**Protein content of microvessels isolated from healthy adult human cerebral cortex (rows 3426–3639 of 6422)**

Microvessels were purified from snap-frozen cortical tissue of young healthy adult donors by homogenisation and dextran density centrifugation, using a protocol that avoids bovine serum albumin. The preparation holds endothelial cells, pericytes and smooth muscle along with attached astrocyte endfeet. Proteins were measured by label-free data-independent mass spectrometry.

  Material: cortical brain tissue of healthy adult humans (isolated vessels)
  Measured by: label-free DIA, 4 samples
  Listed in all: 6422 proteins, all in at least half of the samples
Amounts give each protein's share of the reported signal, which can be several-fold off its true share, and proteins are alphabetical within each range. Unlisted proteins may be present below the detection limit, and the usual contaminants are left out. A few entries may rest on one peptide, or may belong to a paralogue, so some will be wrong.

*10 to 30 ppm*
ATP-binding cassette sub-family B member 10, mitochondrial (ABCB10); BRISC complex subunit Abraxas 2 (ABRAXAS2); Aggrecan core protein (ACAN); Peroxisomal acyl-coenzyme A oxidase 2 (ACOX2); Disintegrin and metalloproteinase domain-containing protein 23 (ADAM23); Adenylate cyclase type 1 (ADCY1); Adenosine kinase (ADK); Protein argonaute-3 (AGO3); 1-acyl-sn-glycerol-3-phosphate acyltransferase beta (AGPAT2); A-kinase anchor protein 1, mitochondrial (AKAP1); Polyunsaturated fatty acid 5-lipoxygenase (ALOX5); APC membrane recruitment protein 2 (AMER2); Anthrax toxin receptor 2 (ANTXR2); AP-1 complex subunit sigma-2 (AP1S2); AP-3 complex subunit mu-1 (AP3M1); Amyloid beta precursor protein binding family B member 2 (APBB2); Adenine phosphoribosyltransferase (APRT); Rho GTPase-activating protein 10 (ARHGAP10); Armadillo repeat-containing X-linked protein 3 (ARMCX3); Splicing regulator ARVCF (ARVCF); Probable bifunctional dTTP/UTP pyrophosphatase/methyltransferase protein (ASMTL); All-trans retinoic acid-induced differentiation factor (ATRAID); BAG family molecular chaperone regulator 5 (BAG5); Barrier-to-autointegration factor (BANF1); Ribosome biogenesis protein BRX1 homolog (BRIX1); UPF0696 protein C11orf68 (C11orf68); Uncharacterized protein C1orf198 (C1orf198); UPF0598 protein C8orf82 (C8orf82); Carnosine synthase 1 (CARNS1); Cysteine--tRNA ligase, cytoplasmic (CARS1).
Carbonyl reductase [NADPH] 3 (CBR3); Chromobox protein homolog 7 (CBX7); Coiled-coil domain-containing protein 50 (CCDC50); Mitochondrial potassium channel (CCDC51); Phosphatidate cytidylyltransferase 1 (CDS1); Protein CDV3 homolog (CDV3); CUGBP Elav-like family member 1 (CELF1); Carbohydrate sulfotransferase 14 (CHST14); CLIP-associating protein 1 (CLASP1); Ciliary neurotrophic factor receptor subunit alpha (CNTFR); Contactin-associated protein-like 2 (CNTNAP2); Conserved oligomeric Golgi complex subunit 2 (COG2); COMM domain-containing protein 2 (COMMD2); COP9 signalosome complex subunit 7a (COPS7A); Casein kinase I isoform gamma-3 (CSNK1G3); CTP synthase 2 (CTPS2); Death-associated protein kinase 3 (DAPK3); DDB1- and CUL4-associated factor 1 (DCAF1); ATP-dependent RNA helicase DDX19A (DDX19A); Neutrophil defensin 1 (DEFA1/DEFA3); Density-regulated protein (DENR); ATP-dependent RNA helicase DHX29 (DHX29); Dimethyladenosine transferase (DIMT1); DmX-like protein 1 (DMXL1); DnaJ homolog subfamily A member 4 (DNAJA4); Probable C-mannosyltransferase DPY19L4 (DPY19L4); Endothelial differentiation-related factor 1 (EDF1); Eukaryotic translation initiation factor 1b (EIF1B/EIF1); Translation initiation factor eIF2B subunit alpha (EIF2B1); Translation initiation factor eIF2B subunit epsilon (EIF2B5).
Protein enabled homolog (ENAH); ENSEMBL:ENSBTAP00000031900; Exosome complex component MTR3 (EXOSC6); Exosome complex component RRP45 (EXOSC9); Protein FAM177A1 (FAM177A1); Protein FAM234B (FAM234B); Tumor necrosis factor receptor superfamily member 6 (FAS); Adrenodoxin, mitochondrial (FDX1); Acidic fibroblast growth factor intracellular-binding protein (FIBP); Flavin-containing monooxygenase 3 (FMO3); Ketosamine-3-kinase (FN3KRP); Formin-binding protein 1 (FNBP1); Far upstream element-binding protein 3 (FUBP3); H/ACA ribonucleoprotein complex subunit 1 (GAR1); 1,4-alpha-glucan-branching enzyme (GBE1); Guanylate-binding protein 1 (GBP1); GDNF family receptor alpha-2 (GFRA2); GDP-L-fucose synthase (GFUS); Mannose-1-phosphate guanylyltransferase regulatory subunit alpha (GMPPA); Golgi phosphoprotein 3 (GOLPH3); Glypican-5 (GPC5); Gasdermin-D (GSDMD); Glutathione S-transferase theta-1 (GSTT1); Haloacid dehalogenase-like hydrolase domain-containing protein 3 (HDHD3); Vigilin (HDLBP); Histamine N-methyltransferase (HNMT); Protein Hook homolog 3 (HOOK3); Neuron-specific calcium-binding protein hippocalcin (HPCA); Heat shock protein beta-8 (HSPB8); Gamma-interferon-inducible protein 16 (IFI16).
Insulin-like growth factor 1 receptor (IGF1R); Immunoglobulin kappa variable 2-28 (IGKV2-28/IGKV2D-28); Immunoglobulin kappa variable 4-1 (IGKV4-1); Immunoglobulin lambda variable 2-8 (IGLV2-8); Inhibitor of nuclear factor kappa-B kinase-interacting protein (IKBIP); Indolethylamine N-methyltransferase (INMT); Inositol polyphosphate-4-phosphatase type I A (INPP4A); Insulin receptor (INSR); Integrator complex subunit 7 (INTS7); Inositol 1,4,5-trisphosphate receptor-interacting protein (ITPRIP); Lysine-specific demethylase 5D (KDM5D); Uncharacterized protein KIAA0040 (KIAA0040); Kininogen-1 (KNG1); Plastin-2 (LCP1); Phospholysine phosphohistidine inorganic pyrophosphate phosphatase (LHPP); Lysophospholipid acyltransferase LPCAT4 (LPCAT4); Leucine zipper protein 1 (LUZP1); m-AAA protease-interacting protein 1, mitochondrial (MAIP1); Alpha-mannosidase 2x (MAN2A2); MAU2 chromatid cohesion factor homolog (MAU2); Mediator of RNA polymerase II transcription subunit 4 (MED4); Methylmalonic aciduria type A protein, mitochondrial (MMAA); Mannose-6-phosphate isomerase (MPI); Metallophosphoesterase MPPED2 (MPPED2); Large ribosomal subunit protein uL11m (MRPL11); Large ribosomal subunit protein mL66 (MRPS18A); Small ribosomal subunit protein mS23 (MRPS23); Ribosome-recycling factor, mitochondrial (MRRF); Metastasis-associated protein MTA1 (MTA1); Myotubularin (MTM1).
Poly(A) RNA polymerase, mitochondrial (MTPAP); Mitochondrial transcription rescue factor 1 (MTRES1); Mitochondrial ubiquitin ligase activator of NFKB 1 (MUL1); Myc target protein 1 (MYCT1); MYG1 exonuclease (MYG1); Nuclear factor 1 X-type (NFIX); Nuclear transcription factor Y subunit gamma (NFYC); Omega-amidase NIT2 (NIT2); Glycylpeptide N-tetradecanoyltransferase 1 (NMT1); GTPase NRas (NRAS); Neuropilin-1 (NRP1); Oxysterol-binding protein-related protein 1 (OSBPL1A); P2X purinoceptor 7 (P2RX7); Protein PALS2 (PALS2); Peptidyl-glycine alpha-amidating monooxygenase (PAM); Membrane progestin receptor beta (PAQR8); Ethanolamine-phosphate cytidylyltransferase (PCYT2); Dual specificity calcium/calmodulin-dependent 3',5'-cyclic nucleotide phosphodiesterase 1A (PDE1A); Dual specificity calcium/calmodulin-dependent 3',5'-cyclic nucleotide phosphodiesterase 1C (PDE1C); Sister chromatid cohesion protein PDS5 homolog A (PDS5A); Peroxisomal trans-2-enoyl-CoA reductase (PECR); Peroxisomal membrane protein PEX14 (PEX14); Type 1 phosphatidylinositol 4,5-bisphosphate 4-phosphatase (PIP4P1); Cytoplasmic phosphatidylinositol transfer protein 1 (PITPNC1); 1-phosphatidylinositol 4,5-bisphosphate phosphodiesterase delta-1 (PLCD1); Probable thioesterase PNKD (PNKD); Pyridoxine-5'-phosphate oxidase (PNPO); Serum paraoxonase/arylesterase 1 (PON1); Liprin-beta-1 (PPFIBP1); Serine/threonine-protein phosphatase 2A catalytic subunit beta isoform (PPP2CB).
Serine/threonine-protein phosphatase 2B catalytic subunit gamma isoform (PPP3CC); Polypyrimidine tract-binding protein 3 (PTBP3); Small ribosomal subunit protein mS39 (PTCD3); Prostaglandin F2 receptor negative regulator (PTGFRN); Parathyroid hormone/parathyroid hormone-related peptide receptor (PTH1R); Ras-related protein Rab-6D (RAB6D); Ras-related protein Rab-9A (RAB9A); Rab GTPase-binding effector protein 2 (RABEP2); Protein RCC2 (RCC2); Receptor expression-enhancing protein 2 (REEP2); Regulator of G-protein signaling 19 (RGS19); Blood group Rh(CE) polypeptide (RHCE); Required for meiotic nuclear division protein 1 homolog (RMND1); mRNA cap guanine-N(7) methyltransferase (RNMT); RNA-binding protein with serine-rich domain 1 (RNPS1); Large ribosomal subunit protein eL32 (RPL32); Large ribosomal subunit protein eL39 (RPL39/RPL39P5); Selenoprotein P (SELENOP); Plasminogen activator inhibitor 2 (SERPINB2); Actin-histidine N-methyltransferase (SETD3); Protein shisa-4 (SHISA4); Sodium/myo-inositol cotransporter (SLC5A3); Solute carrier organic anion transporter family member 3A1 (SLCO3A1); Mothers against decapentaplegic homolog 2 (SMAD2); SWI/SNF-related matrix-associated actin-dependent regulator of chromatin subfamily E member 1 (SMARCE1); Sorting nexin-17 (SNX17); Sorbitol dehydrogenase (SORD); Sphingosine kinase 2 (SPHK2); Serine/arginine-rich splicing factor 11 (SRSF11); Syntaxin-8 (STX8).
Transcription elongation factor SPT5 (SUPT5H); Surfeit locus protein 4 (SURF4); Ras/Rap GTPase-activating protein SynGAP (SYNGAP1); TBC1 domain family member 10B (TBC1D10B); TBC1 domain family member 17 (TBC1D17); Angiopoietin-1 receptor (TEK); Tuftelin-interacting protein 11 (TFIP11); Mitochondrial import inner membrane translocase subunit Tim17-B (TIMM17B); Mitochondrial import inner membrane translocase subunit Tim23 (TIMM23); Metalloproteinase inhibitor 3 (TIMP3); Transmembrane protein 168 (TMEM168); Transmembrane protein 88 (TMEM88); Transmembrane protein 9B (TMEM9B); Target of Myb1 membrane trafficking protein (TOM1); Tripeptidyl-peptidase 2 (TPP2); Trafficking protein particle complex subunit 6B (TRAPPC6B); Gamma-tubulin complex component 2 (TUBGCP2); Alpha-taxilin (TXLNA); Ubiquitin-protein ligase E3A (UBE3A); Ubiquitin-conjugating enzyme E2 variant 3 (UEVLD); Ubiquinol-cytochrome c reductase complex assembly factor 2 (UQCC2); Vacuolar protein sorting-associated protein 16 homolog (VPS16); Vacuolar protein-sorting-associated protein 36 (VPS36); Vesicle transport through interaction with t-SNAREs homolog 1A (VTI1A); Vesicle transport through interaction with t-SNAREs homolog 1B (VTI1B); Tryptophan--tRNA ligase, mitochondrial (WARS2); Actin-binding protein WASF3 (WASF3); WASH complex subunit 3 (WASHC3); WD repeat-containing protein 7 (WDR7); Methylosome protein WDR77 (WDR77).
WD repeat-containing protein 91 (WDR91); Xyloside xylosyltransferase 1 (XXYLT1); Protein YIPF1 (YIPF1); YTH domain-containing family protein 3 (YTHDF3).